## ANXA1, Annexin in Felis catus

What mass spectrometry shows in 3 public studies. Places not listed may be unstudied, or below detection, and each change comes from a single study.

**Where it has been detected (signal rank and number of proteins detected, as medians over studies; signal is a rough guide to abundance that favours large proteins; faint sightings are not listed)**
renal cortex	no. 180 of 2600 (1 study)
adipose tissue	no. 68 of 350 (1 study)
renal medulla	no. 180 of 2400 (1 study)
connective tissue	no. 220 of 1800 (1 study)
oocytes	no. 660 of 3200 (1 study)